**chaB (Putative cation transport regulator ChaB), Escherichia coli**

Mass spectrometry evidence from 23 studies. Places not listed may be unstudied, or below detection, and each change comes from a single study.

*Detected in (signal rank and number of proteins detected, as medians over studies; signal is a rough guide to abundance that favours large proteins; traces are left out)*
cultured cells (Escherichia coli with Escherichia phage hildybeyeler) [rank 910 of 2400 (1 study)]
biofilm [rank 1000 of 2100 (2 studies, 870 to 1200)]
cultured cells [rank 1100 of 2000 (18 studies, middle half 850 to 1300)]

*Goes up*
fur deletion vs wild type, anaerobic growth — uropathogenic Escherichia coli CFT073 cells grown in MOPS glucose minimal medium — 1.8x (n=3)
early stationary phase vs exponential phase — Escherichia coli K-12 DH5α cells grown in M9LB medium — 1.5x (n=3)
early stationary phase vs exponential phase — OOPS interphase (protein-RNA adducts) from UV-cross-linked Escherichia coli K-12 DH5α cells grown in M9LB medium — 1.5x (n=3)

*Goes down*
TMN vs water control — biofilms of Escherichia coli strain Ec223 — 2.4x (n=4)
90 min outgrowth vs stationary phase (0 min) — Escherichia coli K-12 cells growing in LB — 2.9x (n=2)
hfq deletion vs wild type — Escherichia coli K-12 MG1655 cells grown in Gutnick minimal medium and nitrogen-starved for 24 h — 3.4x (n=3)
glucose plus casamino acids vs glucose only, argR deletion — Escherichia coli BW25113 cells grown in M9 minimal medium — quantified only in argR glucose (n=3)
glucose plus casamino acids vs glucose only, strain LY177 — Escherichia coli cells grown in M9 minimal medium — 2.4x (n=3)